== ACT7 Actin-7 in Oryza sativa ==

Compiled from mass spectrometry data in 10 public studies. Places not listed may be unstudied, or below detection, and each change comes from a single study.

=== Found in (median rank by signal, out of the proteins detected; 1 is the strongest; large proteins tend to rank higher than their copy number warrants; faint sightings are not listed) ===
anther	no. 110 of 1700 (1 study)
leaf (Oryza sativa with Magnaporthe oryzae)	no. 190 of 2300 (1 study)
seedling	no. 370 of 4200 (1 study)
leaf	no. 480 of 6200 (7 studies, 230 to 1900)
seed	no. 620 of 6000 (1 study)
leaf (Oryza sativa with Schizotetranychus oryzae)	no. 260 of 510 (1 study)
shoot (Oryza sativa with Rhizoctonia solani)	no. 990 of 4300 (1 study)
shoot	no. 1000 of 4300 (1 study)

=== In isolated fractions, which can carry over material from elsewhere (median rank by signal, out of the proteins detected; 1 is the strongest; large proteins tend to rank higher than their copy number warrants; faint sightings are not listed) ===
shoot, extracellular vesicles	no. 650 of 3900 (1 study)
shoot, extracellular vesicles (Oryza sativa with Rhizoctonia solani)	no. 750 of 3300 (1 study)